Title: Vitis vinifera VIT_07s0191g00090 14-3-3 domain-containing protein [A5AEH1]

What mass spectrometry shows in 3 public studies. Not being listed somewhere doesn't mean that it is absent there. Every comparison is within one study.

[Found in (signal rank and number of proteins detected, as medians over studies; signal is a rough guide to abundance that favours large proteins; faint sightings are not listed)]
- berry mesocarp; #29 of 1400 (1 study)
- leaf petiole; #120 of 3900 (1 study)
- berry skin (Vitis vinifera with Vitis labrusca); #79 of 820 (1 study)
- leaf petiole (Vitis vinifera with Grapevine red blotch virus); #190 of 4000 (1 study)
- berry skin (Vitis vinifera with Vitis berlandieri with Vitis riparia); #110 of 1000 (1 study)
- berry skin; #170 of 1000 (1 study)
- leaf (Vitis vinifera with Grapevine red blotch virus); #530 of 3000 (1 study)
- leaf; #570 of 2900 (1 study)
- young leaf; #860 of 2400 (1 study)
- young leaf (Vitis vinifera with Grapevine red blotch virus); #1000 of 2400 (1 study)

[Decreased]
- berry mesocarp of Niagara Rosada grapevine | post-veraison vs pre-veraison | 1.6-fold (n=3)